# CCNT2 Cyclin-T2 in Homo sapiens [O60583]

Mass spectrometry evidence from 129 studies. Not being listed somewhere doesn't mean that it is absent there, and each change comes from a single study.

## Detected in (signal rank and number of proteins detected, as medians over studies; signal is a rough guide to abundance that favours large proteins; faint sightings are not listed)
D283 Med cells | rank 2300 of 9600 (1 study)
EBC-1 cells | rank 2100 of 7100 (1 study)
pluripotent stem cell-derived neurons | rank 1600 of 4100 (1 study)
Merkel cell carcinoma xenograft tumor (Homo sapiens with Mus musculus) | rank 3600 of 11000 (1 study)
cancer cell lines | rank 3100 of 7300 (1 study)
iPSC-derived dopaminergic neurons | rank 3500 of 8800 (1 study)
iPSC-derived neuronal cells | rank 3400 of 7600 (1 study)
induced hepatocytes | rank 3200 of 5900 (1 study)
embryonic stem cells | rank 4000 of 9200 (2 studies, 2400 to 5700)
LM2 cells | rank 3600 of 7100 (1 study)
SH-SY5Y cells | rank 4200 of 9400 (3 studies, 3200 to 5500)
bone marrow plasma cells | rank 3400 of 5900 (1 study)
iPSC-derived neural cells | rank 4100 of 8300 (1 study)
fibroblasts (Homo sapiens with Human betaherpesvirus 5) | rank 3800 of 6900 (1 study)
U2OS cells | rank 4300 of 8700 (3 studies, 3900 to 6200)
HFFF-TERT fibroblasts (Homo sapiens with Human betaherpesvirus 5) | rank 4000 of 7800 (1 study)
HEK293T cells | rank 4100 of 7400 (4 studies, 1400 to 4800)
iPSC-derived cardiomyocytes | rank 3800 of 6200 (3 studies, 3600 to 5000)
induced pluripotent stem cells | rank 4300 of 7800 (6 studies, 3100 to 5200)
mesenchymal stem cells | rank 4000 of 6800 (1 study)
SK-N-BE(2) cells | rank 4300 of 7600 (1 study)
urothelial cells | rank 4300 of 7500 (1 study)
SUM159PT cells | rank 4300 of 7200 (1 study)
ARPE-19 cells | rank 4600 of 8300 (1 study)
LNCaP AI cells | rank 4200 of 6700 (1 study)
embryoid bodies | rank 5000 of 9500 (1 study)
NB1 cells | rank 4200 of 6700 (1 study)
dermal microvascular endothelial cells | rank 4200 of 6500 (1 study)
MRC-5 cells (Homo sapiens with Simian adenovirus Y25 with Severe acute respiratory syndrome coronavirus 2) | rank 4000 of 5900 (1 study)
Ramos cells | rank 4300 of 6800 (1 study)
TIG-3 cells | rank 4300 of 6700 (1 study)
urothelial cells (Homo sapiens with BK polyomavirus) | rank 4600 of 7500 (1 study)
HCT116 cells | rank 4600 of 7500 (8 studies, middle half 4100 to 5700)
K562 cells | rank 4700 of 7700 (3 studies, 4400 to 5100)
MRC-5 cells | rank 4100 of 5900 (1 study)
LS180 cells | rank 5600 of 11000 (1 study)
SK-MEL-28 cells | rank 5600 of 11000 (1 study)
neural progenitor cells | rank 4700 of 7500 (2 studies, 4500 to 5000)
MCF7 cells | rank 4900 of 7800 (3 studies, 4300 to 5300)
fibroblasts (Homo sapiens with human cytomegalovirus) | rank 4500 of 6600 (1 study)
N/TERT-1 keratinocytes | rank 4600 of 6900 (1 study)
fibroblasts | rank 4600 of 6800 (1 study)
Ishikawa cells | rank 4600 of 6800 (1 study)
HepG2 cells | rank 5100 of 8200 (7 studies, 4600 to 6200)
lymphoma cell lines | rank 5400 of 9100 (1 study)
HT-1080 cells | rank 5300 of 8900 (1 study)
iPSC-derived endothelial cells | rank 4700 of 6700 (1 study)
trophectoderm-like cells | rank 5400 of 8600 (1 study)
iPSC-derived neurons | rank 4900 of 7400 (2 studies, 4300 to 5600)
hESC-derived organoids | rank 4900 of 7200 (1 study)
MV4-11 cells | rank 5000 of 7400 (1 study)
SK-MEL-147 cells | rank 5200 of 8000 (1 study)
NCI-H929 cells | rank 5400 of 8500 (1 study)
WM239A cells | rank 5000 of 7200 (1 study)
LPS141 cells | rank 5400 of 8200 (1 study)
OVCAR-3 cells | rank 5500 of 8700 (2 studies, 4200 to 6800)
HEK293 cells | rank 5600 of 8900 (5 studies, 4600 to 6300)
A431 cells | rank 5300 of 7900 (1 study)
BLM cells | rank 5300 of 7700 (1 study)
22Rv1 cells | rank 5100 of 7300 (1 study)
NCI-H2030 cells | rank 5300 of 7900 (1 study)
HAP1 cells | rank 5700 of 8600 (3 studies, 4500 to 6200)
BT-20 cells | rank 5500 of 8100 (1 study)
TT cells | rank 5500 of 8100 (1 study)
SU.86.86 cells | rank 5500 of 7900 (1 study)
A549 cells (Homo sapiens with Influenza A virus) | rank 5700 of 8600 (1 study)
KYSE-270 cells | rank 5700 of 8300 (1 study)
Huh7 cells | rank 6700 of 11000 (1 study)
IMR-90 cells | rank 5900 of 8500 (1 study)
MDA-MB-231 cells | rank 6300 of 9400 (3 studies, 6100 to 6700)
MDA-MB-468 cells | rank 7200 of 11000 (1 study)
1321N1 cells | rank 7500 of 11000 (1 study)

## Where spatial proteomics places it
nucleus | U2OS cells, NCI-H1568 cells, NCI-H1975 cells, NCI-H2009 cells, NCI-H727 cells, HEK293 cells, SGBS preadipocytes
nucleosol | HCC827 cells, MCF7 cells, NCI-H322 cells

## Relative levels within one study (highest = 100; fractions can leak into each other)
MCF7 cells 100, LCC2 cells 98, HCC1954 cells 88, HCC70 cells 83, down to BT-549 cells 56
CAL-51 cells 100, MCF7 cells 94, HCC1419 cells 82, SUM149PT cells 78, down to MDA-MB-157 cells 48
MDA-MB-453 cells 100, HCC2157 cells 59, MDA-MB-231 cells 51, SUM185PE cells 48, down to BT-549 cells 37

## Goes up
bleomycin (60 ug/mL, 72 h) vs DMSO control, in human A549 lung adenocarcinoma cells: 1.6x (n=5)
covalent PIN1 inhibitor CL41 vs DMSO, in cultured human cells: 1.5x (n=2)
covalent PIN1 inhibitor CL71 vs DMSO, in cultured human cells: 1.5x (n=2)
miR-34a vs negative control siRNA, in human HEK293T cells: 1.3x (n=5)
vaccinia virus 18 h vs 18 h mock, in human HFFF-TERT fibroblasts: 1.4x (n=3)
iPSC 201B7 vs parental dermal fibroblasts, in human induced pluripotent stem cells 201B7 vs human dermal fibroblasts HDF1388 in culture: 8.1x (n=3)
100 nM CG-428 (2 h) vs DMSO, in human KM-12 colorectal cancer cells: 1.9x (n=3)
day 15 of differentiation vs day 0, wild type, in human LUHMES cells differentiated towards neurons in culture: 2.3x (n=3)
STARD7 shRNA knockdown vs control shRNA, in human MCF7 breast cancer cells: 1.8x (n=3)
PLXNB2 siRNA knockdown vs control siRNA, both as clusters, in human MDA-MB-231 breast cancer cells: 2.1x (n=3)
5 uM brequinar (24 h) vs DMSO, in human PaTu-8988T pancreatic cancer cells: 1.7x (n=3)
differentiated vs undifferentiated, wild type, in human SH-SY5Y neuroblastoma cells: 3.6x (n=3)
VZV infection (48 h) vs uninfected, in human SK-N-BE2 neuroblastoma cells: 1.5x (n=12)
MVA infection with cytosine arabinoside (12 h) vs mock-infected (12 h), in PMA-differentiated human THP-1 macrophages: 1.3x (n=2)
TBXT-inhibiting DARPin D4 vs control DARPin E3_5, both with non-targeting sgRNA, in human UM-Chor1 chordoma cells expressing Cas9: 1.5x (n=3)
TA shRNA knockdown vs no knockdown, both with doxycycline for 9 days, in human WaGa Merkel cell carcinoma cells: 1.7x (n=3)

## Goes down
22Rv1 prostate cancer cells vs benign RWPE-1 cells, both in MEM, in human 22Rv1 prostate cancer cells vs human RWPE-1 benign prostate epithelial cells: quantified only in RWPE-1 MEM (n=3)
adrenocortical tumour vs normal adrenal tissue, in adrenal gland tissue from children: 2.4x (n=32)
EBV infection (4 days) vs uninfected, in primary B cells isolated from human peripheral blood and cultured: 1.6x (n=3)
EBV infection (7 days) vs uninfected, in primary B cells isolated from human peripheral blood and cultured: 2x (n=3)
EBV infection (14 days) vs uninfected, in primary B cells isolated from human peripheral blood and cultured: 2x (n=3)
SARS-CoV infection vs mock, both vehicle-treated, in primary normal human bronchial epithelial cells (NHBE) grown in culture: 1.6x (n=6)
cortical organoids (IDMA medium) vs undifferentiated iPSCs, in 10-week cortical organoids differentiated from human induced pluripotent stem cells vs human induced pluripotent stem cells (UCLiOO017-A-1 line): quantified only in iPSC (n=3)
chronic heat stress 39 °C for 4 days vs 37 °C, Hsp90β knockout, in human HEK293T cells: 1.8x (n=3)
MLN4924 vs DMSO in complete medium, in human HEK293T cells: 1.8x (n=4)
MG132 vs DMSO in cysteine-free medium, in human HEK293T cells: 1.6x (n=4)
MLN4924 vs DMSO in cysteine-free medium, in human HEK293T cells: 1.9x (n=4)
DMAG-17 (3 days) vs untreated, in proliferative early-passage human IMR90 lung fibroblasts: 2x (n=3)
day 7 of neuronal induction vs undifferentiated iPSCs, in human iPSC-derived cells carrying doxycycline-inducible NGN2, cultured feeder-free: 1.7x (n=3)
day 14 of neuronal induction vs undifferentiated iPSCs, in human iPSC-derived cells carrying doxycycline-inducible NGN2, cultured feeder-free: 1.5x (n=3)
day 60 vs day 5 of maturation, cTnC D65A mutant, in human iPSC-derived cardiomyocytes: 2.3x (n=3)
H1N1 (MOI 5, 5 days) vs mock infection, in human iPSC-derived (KOLF2.1J) neurons differentiated for 21 days: 2x (n=3)
day 4 of differentiation vs day 0 iPSCs, in human Ff-I01 iPSCs differentiated into hepatocyte-like cells in 2D culture: 1.6x (n=2)
day 7 of differentiation vs day 0 iPSCs, in human Ff-I01 iPSCs differentiated into hepatocyte-like cells in 2D culture: 2.4x (n=3)
day 9 of differentiation vs day 0 iPSCs, in human Ff-I01 iPSCs differentiated into hepatocyte-like cells in 2D culture: 1.8x (n=3)
day 11 of differentiation vs day 0 iPSCs, in human Ff-I01 iPSCs differentiated into hepatocyte-like cells in 2D culture: 1.5x (n=3); this study has 3 more such comparisons
day 120 vs day 40 in hSYN1::dTomato+ neurons, in hSYN1::dTomato-positive cells FACS-sorted from telencephalic organoids grown from human H9 dual reporter stem cells: 1.4x (n=3)
wheldone (1 µM, 24 h) vs DMSO, in human OV231 ovarian cancer cells: 2x (n=3)

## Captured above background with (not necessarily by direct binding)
BirA*Flag-tLT330 pull-down vs BirA*Flag alone, in streptavidin pull-downs from human HEK293 cells: 2.7x (n=3)
EGFP-MAST1 truncation mast27 pull-down vs EGFP alone, in GFP-Trap pull-downs from human HEK293 cells overexpressing EGFP-tagged constructs: 8.7x (n=3)
EGFP-MAST1 truncation mast116 pull-down vs EGFP alone, in GFP-Trap pull-downs from human HEK293 cells overexpressing EGFP-tagged constructs: 13x (n=3)
BioID-Myc-EYA4 pull-down vs BioID-Myc alone, in streptavidin pull-downs of biotinylated proteins from human HEK293T cells expressing BioID-Myc constructs: 3.2x (n=4)
TurboID-TAp53β pull-down vs TurboID alone, in streptavidin pull-downs from human U2OS Flp-In T-REx cells expressing TurboID fusions, induced with tetracycline for 24 h: quantified only in TAp53β (n=3)
TurboID-Δ133p53α pull-down vs TurboID alone, in streptavidin pull-downs from human U2OS Flp-In T-REx cells expressing TurboID fusions, induced with tetracycline for 24 h: quantified only in Δ133p53α (n=3)
TurboID-Δ40p53α pull-down vs TurboID alone, in streptavidin pull-downs from human U2OS Flp-In T-REx cells expressing TurboID fusions, induced with tetracycline for 24 h: quantified only in Δ40p53α (n=3)

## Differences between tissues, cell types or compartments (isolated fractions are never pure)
nucleus vs cytosol, resting cells, in Homo sapiens CD4+ T cells: 3.8x higher (n=3)

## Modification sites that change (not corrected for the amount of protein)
S480 phosphorylation (O60583): CT45 siRNA vs control siRNA, untreated, in human 59M ovarian cancer cells: 1.7x lower (n=4)
S480 phosphorylation (O60583): cisplatin for 24 h vs untreated, V5 control cells, in human OVCAR5 ovarian cancer cells: 1.8x lower (n=4)
S480 phosphorylation (O60583): differentiated adipocytes (solvent) vs preadipocytes, in differentiated human SGBS adipocytes at day 12 vs human SGBS preadipocytes: 2x higher (n=4)
S480 phosphorylation (O60583): LB-100 (4 µM, 12 h) vs untreated, in human SW-480 colorectal adenocarcinoma cells: 1.5x lower (n=4)
S537 phosphorylation (O60583): okadaic acid vs untreated, in human retinal pigment epithelial cells: 1.3x lower (n=3)
S549 phosphorylation (O60583): CT45 siRNA vs control siRNA, untreated, in human 59M ovarian cancer cells: 1.8x lower (n=4)
S549 phosphorylation (O60583): CT45 siRNA vs control siRNA, carboplatin, in human 59M ovarian cancer cells: 3.5x lower (n=4)
S549 phosphorylation (O60583): MRTX1257 (24 h) vs DMSO, in human NCI-H358 lung cancer cells: 1.5x higher (n=4)
S549 phosphorylation (O60583): cisplatin for 24 h vs untreated, V5-CT45 cells, in human OVCAR5 ovarian cancer cells: 3.5x lower (n=4)
S601 phosphorylation (O60583): 10% serum (10 min) vs untreated, in human DLD-1 cells: 1.6x lower (n=4)
S601 phosphorylation (O60583): cisplatin for 24 h vs untreated, V5 control cells, in human OVCAR5 ovarian cancer cells: 1.9x higher (n=4)
S601 phosphorylation (O60583): cisplatin for 24 h vs untreated, V5-CT45 cells, in human OVCAR5 ovarian cancer cells: 2x higher (n=4)
T479 phosphorylation (O60583): 8 days vs 0 min of differentiation, in human pluripotent stem cells differentiating into cerebral organoids: 1.4x lower (n=4)